Human cerebrospinal fluid spiked with 0.1% whole blood versus unspiked fluid

Cerebrospinal fluid from four individuals was spiked with 0.1% whole blood and compared with the same fluid without added blood. The aim is to see how blood contamination of the kind introduced by a traumatic lumbar puncture alters a label-free proteome measurement of cerebrospinal fluid, including the Parkinson's disease candidate marker alpha-synuclein, which red cells contain in large amounts.

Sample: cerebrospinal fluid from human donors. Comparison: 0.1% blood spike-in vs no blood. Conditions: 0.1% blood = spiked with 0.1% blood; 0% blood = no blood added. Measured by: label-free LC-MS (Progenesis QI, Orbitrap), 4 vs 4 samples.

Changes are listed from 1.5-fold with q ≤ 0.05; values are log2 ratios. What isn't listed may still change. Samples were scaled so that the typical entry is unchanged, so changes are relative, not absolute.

Of 437 proteins tested, 130 were higher and 81 lower in “0.1% blood” than in “0% blood”.

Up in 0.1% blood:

| Gene | Log2 fold change | Same direction in | q |
| --- | --- | --- | --- |
| STOM | +8.6 | 4/4 | 0.0007 |
| HBB | +7.0 | 4/4 | 2e-07 |
| TCP1 | +6.5 | 4/4 | 0.003 |
| ADD2 | +6.3 | 4/4 | 6e-05 |
| PRDX2 | +6.0 | 4/4 | 1e-07 |
| HSPA1A | +6.0 | 4/4 | 0.0006 |
| SLC4A1 | +5.9 | 4/4 | 5e-07 |
| CA1 | +5.8 | 4/4 | 2e-07 |
| HBA1 | +5.8 | 4/4 | 3e-06 |
| GCLC | +5.7 | 4/4 | 0.004 |
| CYB5A | +5.3 | 4/4 | 0.002 |
| RAD23A | +5.3 | 4/4 | 6e-06 |
| ADD1 | +4.9 | 4/4 | 0.005 |
| GSTO1 | +4.7 | 4/4 | 4e-06 |
| ACLY | +4.6 | 4/4 | 0.0005 |
| USP14 | +4.5 | 3/3 | 0.0008 |
| SPTA1 | +4.5 | 4/4 | 2e-05 |
| AK1 | +4.5 | 4/4 | 2e-05 |
| TXNL1 | +4.5 | 3/3 | 0.001 |
| GDI2 | +4.5 | 4/4 | 0.0001 |
| USP5 | +4.4 | 4/4 | 0.0002 |
| HBD | +4.3 | 4/4 | 5e-07 |
| MPST | +4.2 | 4/4 | 0.0002 |
| BLVRB | +4.2 | 4/4 | 5e-06 |
| GNPTG | +4.1 | 4/4 | 1e-06 |
| CA2 | +4.1 | 4/4 | 1e-06 |
| BPGM | +4.1 | 4/4 | 1e-05 |
| TGM2 | +4.1 | 4/4 | 0.0006 |
| SPTB | +4.0 | 4/4 | 1e-06 |
| ANK1 | +4.0 | 4/4 | 3e-06 |
| GFUS | +4.0 | 4/4 | 0.0001 |
| UBE2L3 | +4.0 | 4/4 | 0.0002 |
| F13A1 | +4.0 | 4/4 | 0.001 |
| MYH9 | +3.9 | 4/4 | 0.0008 |
| EPB41 | +3.9 | 4/4 | 6e-06 |
| CAT | +3.9 | 4/4 | 7e-07 |
| PSME1 | +3.9 | 4/4 | 0.0007 |
| NAPRT | +3.9 | 4/4 | 0.001 |
| PGD | +3.8 | 4/4 | 4e-05 |
| STIP1 | +3.7 | 4/4 | 0.02 |
| TALDO1 | +3.6 | 3/3 | 0.001 |
| PRDX6 | +3.6 | 4/4 | 1e-06 |
| SNCA | +3.6 | 4/4 | 0.0002 |
| HSPA8 | +3.6 | 4/4 | 0.0002 |
| GLRX | +3.6 | 4/4 | 0.001 |
| ALAD | +3.6 | 4/4 | 3e-06 |
| CFL1 | +3.5 | 4/4 | 6e-06 |
| LAMP2 | +3.5 | 4/4 | 0.003 |
| DPP3 | +3.5 | 4/4 | 0.0004 |
| YWHAE | +3.4 | 4/4 | 3e-05 |
| GAPDH | +3.4 | 4/4 | 3e-06 |
| AHCY | +3.4 | 4/4 | 0.0007 |
| GSR | +3.3 | 3/3 | 0.02 |
| HPR | +3.3 | 4/4 | 0.005 |
| HMBS | +3.2 | 4/4 | 7e-05 |
| PPBP | +3.1 | 4/4 | 0.0003 |
| RNH1 | +3.1 | 4/4 | 0.0003 |
| PNP | +3.0 | 4/4 | 4e-05 |
| OLA1 | +3.0 | 4/4 | 0.002 |
| VCP | +3.0 | 4/4 | 0.0002 |
| PSMA4 | +2.9 | 4/4 | 0.001 |
| PSMA6 | +2.9 | 4/4 | 0.0002 |
| TXN | +2.8 | 4/4 | 2e-05 |
| APOB | +2.8 | 4/4 | 3e-06 |
| ESD | +2.7 | 4/4 | 0.0001 |
| IGHM | +2.7 | 4/4 | 0.001 |
| FABP5 | +2.6 | 3/3 | 0.005 |
| SH3BGRL | +2.6 | 4/4 | 0.0003 |
| SELENBP1 | +2.5 | 4/4 | 6e-05 |
| EPB42 | +2.5 | 4/4 | 0.0008 |
| PRDX1 | +2.4 | 4/4 | 5e-06 |
| CCT6A | +2.3 | 4/4 | 0.003 |
| RAN | +2.3 | 4/4 | 0.0008 |
| YWHAZ | +2.3 | 4/4 | 2e-05 |
| PGK1 | +2.1 | 4/4 | 1e-05 |
| DSP | +2.1 | 4/4 | 0.005 |
| MPP1 | +2.1 | 4/4 | 0.003 |
| LDHA | +2.1 | 4/4 | 0.0003 |
| BLVRA | +2.1 | 4/4 | 0.02 |
| APOA2 | +2.1 | 4/4 | 0.0002 |
| SLC2A1 | +2.0 | 4/4 | 0.0003 |
| HEBP1 | +2.0 | 4/4 | 0.001 |
| PARK7 | +2.0 | 4/4 | 6e-05 |
| PFN1 | +1.9 | 4/4 | 0.001 |
| PPIA | +1.9 | 4/4 | 4e-05 |
| TPI1 | +1.8 | 4/4 | 1e-05 |
| C4BPA | +1.7 | 4/4 | 0.003 |
| LTF | +1.7 | 4/4 | 0.002 |
| ATIC | +1.6 | 4/4 | 0.002 |
| APEH | +1.6 | 4/4 | 0.004 |
| IGFALS | +1.6 | 4/4 | 0.009 |
| ALDOA | +1.5 | 4/4 | 0.0001 |
| CTSH | +1.5 | 4/4 | 0.01 |
| SERPINA1 | +1.5 | 4/4 | 0.0003 |
| FLNA | +1.5 | 4/4 | 0.0003 |
| NSFL1C | +1.5 | 4/4 | 0.009 |
| LDHB | +1.5 | 4/4 | 0.0003 |
| CAPN1 | +1.5 | 4/4 | 0.01 |
| LTA4H | +1.5 | 3/3 | 0.04 |
| H4C1 | +1.4 | 4/4 | 0.01 |
| VCL | +1.4 | 4/4 | 0.006 |
| NRXN3 | +1.3 | 4/4 | 0.002 |
| CUTA | +1.2 | 4/4 | 0.0008 |
| SELENOP | +1.2 | 4/4 | 0.0005 |
| APOC3 | +1.2 | 4/4 | 0.001 |
| SERPINA6 | +1.2 | 4/4 | 0.0007 |
| OMD | +1.2 | 4/4 | 0.0008 |
| CA3 | +1.2 | 4/4 | 0.0006 |
| PLTP | +1.2 | 4/4 | 0.0003 |
| FGB | +1.1 | 4/4 | 0.001 |
| FGA | +1.1 | 4/4 | 0.004 |
| APOA1 | +1.1 | 4/4 | 0.0003 |
| HSPB1 | +1.0 | 4/4 | 0.006 |
| FAM3C | +1.0 | 4/4 | 0.0002 |
| APOE | +1.0 | 4/4 | 0.0005 |
| F5 | +1.0 | 4/4 | 0.0001 |
| ENO1 | +0.8 | 4/4 | 0.001 |
| APOM | +0.8 | 4/4 | 0.03 |
| C4A | +0.8 | 4/4 | 0.01 |
| APOA4 | +0.8 | 4/4 | 0.0006 |
| CBR1 | +0.8 | 4/4 | 0.02 |
| LUM | +0.8 | 4/4 | 0.0008 |
| OGN | +0.7 | 4/4 | 0.0003 |
| PAPLN | +0.7 | 4/4 | 0.05 |
| ORM2 | +0.7 | 4/4 | 0.002 |
| SERPING1 | +0.7 | 4/4 | 0.001 |
| GOT1 | +0.7 | 4/4 | 0.009 |
| ITIH5 | +0.6 | 4/4 | 0.01 |
| KLKB1 | +0.6 | 4/4 | 0.006 |
| AGT | +0.6 | 4/4 | 0.001 |

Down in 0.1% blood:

| Gene | Log2 fold change | Same direction in | q |
| --- | --- | --- | --- |
| PRKCSH | -5.5 | 4/4 | 0.02 |
| SNED1 | -3.3 | 4/4 | 0.0008 |
| CTSS | -2.0 | 4/4 | 0.002 |
| RTN4R | -1.9 | 4/4 | 4e-05 |
| SORL1 | -1.8 | 4/4 | 0.003 |
| FERMT3 | -1.8 | 4/4 | 0.008 |
| CHI3L2 | -1.7 | 4/4 | 0.003 |
| MEGF10 | -1.7 | 4/4 | 3e-05 |
| CD163 | -1.6 | 4/4 | 0.0004 |
| RGMA | -1.5 | 4/4 | 0.001 |
| LMAN2 | -1.5 | 4/4 | 0.002 |
| ALDH1A1 | -1.4 | 4/4 | 0.03 |
| ADAMTS1 | -1.4 | 4/4 | 0.0001 |
| FBN1 | -1.4 | 4/4 | 0.003 |
| COL6A3 | -1.4 | 4/4 | 0.003 |
| CPVL | -1.3 | 4/4 | 0.01 |
| CDH15 | -1.3 | 4/4 | 0.005 |
| EFEMP2 | -1.3 | 4/4 | 0.0001 |
| ADGRL1 | -1.3 | 4/4 | 0.0003 |
| LTBP4 | -1.2 | 4/4 | 0.0001 |
| PTPRN2 | -1.2 | 4/4 | 0.0003 |
| CHRDL1 | -1.2 | 4/4 | 0.0003 |
| PTPRD | -1.1 | 4/4 | 0.0003 |
| PRELP | -1.1 | 4/4 | 0.005 |
| SPOCK3 | -1.1 | 4/4 | 0.0004 |
| HABP2 | -1.0 | 4/4 | 0.0005 |
| AGRN | -1.0 | 4/4 | 0.02 |
| LAMC1 | -1.0 | 4/4 | 0.004 |
| TYRO3 | -1.0 | 4/4 | 0.007 |
| IGFBP4 | -1.0 | 4/4 | 0.0008 |
| FETUB | -1.0 | 4/4 | 0.001 |
| CELSR2 | -0.9 | 4/4 | 0.01 |
| CADM1 | -0.9 | 4/4 | 0.0004 |
| RNASE1 | -0.9 | 4/4 | 0.0004 |
| LRP1 | -0.9 | 4/4 | 0.005 |
| RNASE4 | -0.9 | 4/4 | 0.0003 |
| MASP1 | -0.9 | 4/4 | 0.001 |
| F12 | -0.9 | 4/4 | 0.0003 |
| FSTL1 | -0.9 | 4/4 | 0.001 |
| MYDGF | -0.9 | 4/4 | 0.03 |
| SCRG1 | -0.9 | 4/4 | 0.001 |
| CCN3 | -0.9 | 4/4 | 0.0004 |
| ALCAM | -0.9 | 4/4 | 0.0001 |
| POMGNT1 | -0.9 | 4/4 | 0.0008 |
| IGFBP6 | -0.9 | 4/4 | 0.0002 |
| AEBP1 | -0.9 | 4/4 | 0.01 |
| TMEM132A | -0.9 | 4/4 | 0.001 |
| NEGR1 | -0.9 | 4/4 | 0.0007 |
| CACNA2D1 | -0.8 | 4/4 | 0.002 |
| MEGF8 | -0.8 | 4/4 | 0.0003 |
| PLEKHB1 | -0.8 | 4/4 | 0.05 |
| CFD | -0.8 | 4/4 | 0.0001 |
| OPCML | -0.8 | 4/4 | 0.0007 |
| CTSZ | -0.8 | 4/4 | 0.001 |
| LTBP2 | -0.8 | 4/4 | 0.002 |
| FAT2 | -0.8 | 4/4 | 0.0003 |
| SEMA7A | -0.8 | 4/4 | 0.0006 |
| EPHA4 | -0.8 | 4/4 | 0.0002 |
| MMP2 | -0.8 | 4/4 | 0.002 |
| NTRK2 | -0.8 | 4/4 | 0.01 |
| RNASET2 | -0.8 | 4/4 | 0.002 |
| VCAN | -0.7 | 4/4 | 0.001 |
| FBLN5 | -0.7 | 4/4 | 0.0008 |
| PLXNB2 | -0.7 | 4/4 | 0.001 |
| PTGDS | -0.7 | 4/4 | 0.0006 |
| IGFBP7 | -0.7 | 4/4 | 0.0009 |
| AXL | -0.7 | 4/4 | 0.004 |
| LRRC4B | -0.7 | 4/4 | 0.006 |
| NTM | -0.7 | 4/4 | 0.002 |
| TNXB | -0.7 | 4/4 | 0.05 |
| CSF1 | -0.7 | 4/4 | 0.001 |
| SPP1 | -0.7 | 4/4 | 0.006 |
| LTBP1 | -0.7 | 4/4 | 0.01 |
| SCG5 | -0.6 | 4/4 | 0.0008 |
| FGFR1 | -0.6 | 4/4 | 0.001 |
| SEZ6 | -0.6 | 4/4 | 0.003 |
| HSPG2 | -0.6 | 4/4 | 0.0008 |
| APOD | -0.6 | 4/4 | 0.0009 |
| APP | -0.6 | 4/4 | 0.0004 |
| COCH | -0.6 | 4/4 | 0.03 |
| SOD3 | -0.6 | 4/4 | 0.001 |

The rising proteins are largely red-cell components: membrane skeleton and membrane proteins (stomatin, adducins, spectrins, band 3), hemoglobins, and cytosolic enzymes such as carbonic anhydrases, peroxiredoxin-2 and bisphosphoglycerate mutase; alpha-synuclein rises about 12-fold. The very large folds arise for proteins near the detection limit in unspiked fluid. The falling proteins, mostly brain- and matrix-derived cerebrospinal fluid components, are not removed by blood, which is too little to dilute them appreciably; their apparent loss most likely reflects suppression of their signals by the added blood proteins in label-free mass spectrometry.